# ywbC, Uncharacterized protein YwbC in Bacillus subtilis

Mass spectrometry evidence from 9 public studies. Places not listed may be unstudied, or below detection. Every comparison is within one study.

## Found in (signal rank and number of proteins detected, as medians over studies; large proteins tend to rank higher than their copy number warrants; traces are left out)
- pellicle biofilm | #590 of 2500 (1 study)
- cultured cells | #700 of 1700 (6 studies, 390 to 950)
- spores | #930 of 1300 (1 study)

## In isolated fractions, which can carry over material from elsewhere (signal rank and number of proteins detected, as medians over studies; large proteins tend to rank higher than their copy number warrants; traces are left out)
- cultured cells, cytosol | #270 of 1100 (1 study)

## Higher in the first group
- Bacillus subtilis strain 168 (KM0) cells grown in mineral salt medium | 75 g/L surfactin (10 min) vs untreated | 1.6-fold (n=3)
- Bacillus subtilis PY79 wild-type cells | 3% ethanol (60 min) vs untreated | 2.3-fold (n=3)
- Bacillus subtilis PY79 cells with clean deletion of rsbRA-rsbS and all other stressosome components | 3% ethanol (60 min) vs untreated, in stressosome deletion strain | 2.2-fold (n=3)
- Bacillus subtilis PY79 cells with stop codons in rsbRA and rsbS and deletion of other stressosome components | 3% ethanol (60 min) vs untreated, in rsbRA/rsbS stop-codon strain | 1.6-fold (n=3)

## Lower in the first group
- Bacillus subtilis 168 cells grown in LB | transition phase vs late exponential phase, ymcA deletion | 1.5-fold (n=4)
- spores of Bacillus subtilis strain PS533 | moderate high-pressure superdormant spores vs initial dormant spores | 1.6-fold (n=4)